# PA14_68440 Putative oxidoreductase, molybdopterin-binding, Pseudomonas aeruginosa

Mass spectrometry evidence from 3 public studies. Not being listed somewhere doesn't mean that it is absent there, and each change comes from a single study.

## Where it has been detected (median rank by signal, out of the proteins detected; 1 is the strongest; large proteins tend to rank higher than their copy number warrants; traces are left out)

• pellicle biofilm | rank 230 of 1800 (1 study)

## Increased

• Pseudomonas aeruginosa UCBPP-PA14 cells in MOPS minimal medium | nutrient-replete growth vs 48 h nitrogen starvation | 2.6x (n=4)

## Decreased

• Pseudomonas aeruginosa PA14 liquid cultures | 3 h vs 1 h of growth | 2.4x (n=4)
• Pseudomonas aeruginosa PA14 liquid cultures | 6 h vs 1 h of growth | 2.3x (n=4)
• Pseudomonas aeruginosa PA14 liquid cultures | 10 h vs 1 h of growth | 2.4x (n=4)